**rseP, Regulator of sigma-E protease RseP, Escherichia coli**

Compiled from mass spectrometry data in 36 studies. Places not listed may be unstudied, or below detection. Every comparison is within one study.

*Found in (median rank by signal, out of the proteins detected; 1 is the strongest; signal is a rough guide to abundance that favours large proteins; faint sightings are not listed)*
bdelloplasts (Escherichia coli with Bdellovibrio bacteriovorus)  rank 340 of 670 (1 study)
cultured cells (Escherichia coli with Escherichia virus T7)  rank 780 of 2700 (1 study)
biofilm  rank 1100 of 2400 (1 study)
cultured cells  rank 1100 of 2100 (28 studies, middle half 1000 to 1200)

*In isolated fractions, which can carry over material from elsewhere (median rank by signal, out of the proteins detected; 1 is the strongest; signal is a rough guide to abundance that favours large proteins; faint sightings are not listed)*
cultured cells, protein aggregates  rank 200 of 2400 (1 study)
cultured cells, membrane vesicles, gradient fraction 4  rank 190 of 2000 (1 study)
cultured cells, membrane vesicles, gradient fraction 3  rank 220 of 1600 (1 study)
cultured cells, membrane vesicles, gradient fraction 5  rank 250 of 2000 (1 study)
cultured cells, membrane vesicles, gradient fraction 2  rank 160 of 760 (1 study)
cultured cells, membrane vesicles, gradient fraction 6  rank 310 of 2000 (1 study)
cultured cells, Tris/Triton X-100-soluble fraction  rank 220 of 820 (1 study)
cultured cells, membranes  rank 350 of 1600 (2 studies, 330 to 370)
cultured cells, membrane vesicles, gradient fraction 7  rank 410 of 2000 (1 study)
cultured cells, membrane vesicles, gradient fraction 11  rank 450 of 1900 (1 study)
cultured cells, insoluble fraction  rank 500 of 1900 (1 study)
cultured cells, membrane vesicles, gradient fraction 8  rank 560 of 2000 (1 study)

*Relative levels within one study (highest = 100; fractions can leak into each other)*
fractions of cultured cells: membrane vesicles, gradient fraction 4 100, membrane vesicles, gradient fraction 3 81, membrane vesicles, gradient fraction 5 77, membrane vesicles, gradient fraction 2 62, down to membrane vesicles 27
fractions of cultured cells: Tris/Triton X-100-soluble fraction 100, Tris/SDS-soluble fraction 30

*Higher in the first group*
Escherichia coli K-12 cells growing in LB | 90 min outgrowth vs stationary phase (0 min) | 2.8x (n=2)

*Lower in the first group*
Escherichia coli K-12 MG1655 cells grown in Gutnick minimal medium and nitrogen-starved for 24 h | hfq deletion vs wild type | 1.4x (n=3)
soluble fraction of E. coli delta metC cells grown in minimal medium to stationary phase | Resc4 expression vs natural metC expression | quantified only in metC soluble (n=3)

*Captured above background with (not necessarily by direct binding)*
Escherichia coli M6 mutant cells | Cysto-33 probe pull-down vs DMSO control | 2.3x (n=4)

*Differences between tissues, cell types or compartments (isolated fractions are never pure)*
Escherichia coli K-12 MG1655 cells grown in LB to early stationary phase | Tris/Triton X-100-soluble fraction vs Tris-soluble fraction | quantified only in Triton-soluble (n=3)
Escherichia coli K-12 MG1655 cells grown in LB to early stationary phase | Tris/SDS-soluble fraction vs Tris-soluble fraction | quantified only in SDS-soluble (n=3)